# mipA (MltA-interacting protein), Escherichia coli [P0A908]

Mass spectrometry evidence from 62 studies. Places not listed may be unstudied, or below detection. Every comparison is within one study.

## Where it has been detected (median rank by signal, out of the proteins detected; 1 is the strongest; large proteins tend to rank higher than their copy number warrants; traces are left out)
• cultured cells (Escherichia coli with Escherichia virus T7) [no. 370 of 2700 (1 study)]
• cultured cells (Escherichia coli with Escherichia phage hildybeyeler) [no. 350 of 2400 (1 study)]
• cultured cells [no. 530 of 1800 (48 studies, middle half 370 to 800)]
• biofilm [no. 740 of 2100 (2 studies, 560 to 910)]
• adhered cells [no. 680 of 1000 (1 study)]
• cultured cells (Escherichia coli with Eggerthella lenta) [no. 840 of 1300 (1 study)]

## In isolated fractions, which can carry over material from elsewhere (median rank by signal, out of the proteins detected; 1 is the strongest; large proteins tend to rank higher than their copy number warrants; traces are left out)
• cultured cells, extracellular vesicles [no. 26 of 660 (2 studies, 23 to 28)]
• cultured cells, outer membrane vesicles [no. 20 of 210 (1 study)]
• cultured cells, membrane vesicles [no. 100 of 1500 (1 study)]
• cultured cells, membrane vesicles, gradient fraction 10 [no. 99 of 1100 (1 study)]
• cultured cells, membrane vesicles, gradient fraction 8 [no. 140 of 2000 (1 study)]
• cultured cells, membrane vesicles, gradient fraction 7 [no. 210 of 2000 (1 study)]
• cultured cells, membrane vesicles, gradient fraction 11 [no. 210 of 1900 (1 study)]
• cultured cells, outer membrane [no. 100 of 400 (1 study)]
• cultured cells, insoluble fraction [no. 260 of 2000 (2 studies, 110 to 420)]
• cultured cells, membrane vesicles, gradient fraction 6 [no. 290 of 2000 (1 study)]
• cultured cells, Tris/Triton X-100-soluble fraction [no. 210 of 820 (1 study)]
• cultured cells, membranes [no. 320 of 1600 (2 studies, 300 to 350)]
• cultured cells, membrane vesicles, gradient fraction 5 [no. 460 of 2000 (1 study)]
• cultured cells, protein aggregates [no. 710 of 2400 (1 study)]

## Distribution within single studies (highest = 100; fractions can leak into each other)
• fractions of cultured cells: membrane vesicles 100, membrane vesicles, gradient fraction 8 92, membrane vesicles, gradient fraction 10 89, membrane vesicles, gradient fraction 7 68, down to membrane vesicles, gradient fraction 2 6
• fractions of cultured cells: Tris/Triton X-100-soluble fraction 100, Tris/SDS-soluble fraction 65

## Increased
• Escherichia coli MG1655 cells grown in LB; dnaKJ deletion vs wild type: 1.5-fold (n=2)
• Escherichia coli K-12 cells; norvaline added vs no addition, editing-deficient IleRS with clpB deletion: 1.5-fold (n=4)
• Escherichia coli BW25113 cells grown anaerobically in LB with nitrate; tusA deletion vs wild type: 1.6-fold (n=3)
• engineered formatotrophic Escherichia coli K4 strains carrying the mevalonate pathway plasmid; evolved K4Me1 vs K4e parental strain, during mevalonate production: 2.1-fold (n=4)
• engineered formatotrophic Escherichia coli K4 strains carrying the mevalonate pathway plasmid; evolved K4Me2 vs K4e parental strain, during mevalonate production: 2.3-fold (n=4)
• Escherichia coli BW25113 cells grown in M9 minimal medium; glucose plus casamino acids vs glucose only, wild type: 1.6-fold (n=3)
• human SNU-C5 colorectal cancer cells; EPEC-0 infection (2 h) vs uninfected: 12-fold (n=2)
• human SNU-C5 colorectal cancer cells; EPEC-1 infection (2 h) vs uninfected: 65-fold (n=2)
• human SNU-C5 colorectal cancer cells; EPEC-2 infection (2 h) vs uninfected: 49-fold (n=2)
• human SNU-C5 colorectal cancer cells; EPEC-1 TirAA infection (2 h) vs uninfected: 78-fold (n=2)

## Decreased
• OOPS interphase (protein-RNA adducts) from UV-cross-linked Escherichia coli K-12 DH5α cells grown in M9LB medium; early stationary phase vs exponential phase: 1.6-fold (n=3)

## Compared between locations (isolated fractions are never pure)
• Escherichia coli K-12 MG1655 cells grown in LB to early stationary phase; Tris/Triton X-100-soluble fraction vs Tris-soluble fraction: quantified only in Triton-soluble (n=3)
• Escherichia coli K-12 MG1655 cells grown in LB to early stationary phase; Tris/SDS-soluble fraction vs Tris-soluble fraction: quantified only in SDS-soluble (n=3)
• Escherichia coli cultured cells; outer membrane vesicles vs parent whole bacteria: 250-fold higher (n=3)